## Phosphoproteome of mouse embryonic stem cells 5 minutes after 0.1 Gy X-rays

Mouse IB10 embryonic stem cells received a low dose (0.1 Gy) of X-rays and were lysed 5 minutes later. Irradiated and unirradiated cells were distinguished by SILAC labelling and combined before phosphopeptides were enriched on titanium dioxide and measured, so each site is compared directly with unirradiated cells.

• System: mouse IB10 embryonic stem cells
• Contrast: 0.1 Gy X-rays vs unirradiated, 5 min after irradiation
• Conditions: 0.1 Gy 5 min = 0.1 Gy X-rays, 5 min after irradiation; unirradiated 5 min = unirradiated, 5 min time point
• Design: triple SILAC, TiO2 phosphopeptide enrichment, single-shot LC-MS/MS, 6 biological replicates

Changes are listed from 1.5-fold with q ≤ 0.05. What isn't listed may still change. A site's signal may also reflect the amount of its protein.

Of 7178 phosphorylation sites tested, 1 was higher and 11 lower in “0.1 Gy 5 min” than in “unirradiated 5 min”.

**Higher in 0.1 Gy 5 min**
gene_name	site	accession	name	factor	same_direction_in	q
Smg9	S53	UID55372	Protein SMG9	1.5×	6/6	0.05

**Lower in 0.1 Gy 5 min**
symbol	residue	protein_id	name	factor	same_direction_in	q
Arhgef12	S342	UID11619		29×	2/2	0.04
Mga	T1409	UID129304	MAX gene-associated protein	5×	4/4	0.03
Zscan4f	S3	UID4368	Zinc finger and SCAN domain containing protein 4D	2.8×	5/5	0.03
Gapvd1	S742	UID102806	GTPase-activating protein and VPS9 domain-containing protein 1	2.6×	4/4	0.05
Dbnl	S274	UID21202	Drebrin-like protein	2.4×	4/4	0.05
Bop1	S84	UID86252	Ribosome biogenesis protein BOP1	2.3×	6/6	0.05
Fam160a2	S524	UID4568	FTS and Hook-interacting protein	2.2×	6/6	0.05
UID42125	S29	UID42125	LINE-1 retrotransposable element ORF1 protein	1.8×	6/6	0.04
Ndrg2	S332	UID110417	Protein NDRG2	1.7×	6/6	0.04
Ndrg2	T330	UID136622	Protein NDRG2	1.7×	6/6	0.04
Mthfd1	S549	UID38933	C-1-tetrahydrofolate synthase, cytoplasmic	1.6×	6/6	0.05

Few sites pass the significance test this soon after the low dose, and almost all of them lose phosphorylation, including MGA T1409 and two NDRG2 sites. Classic ATM targets do not appear among the changed sites at this point.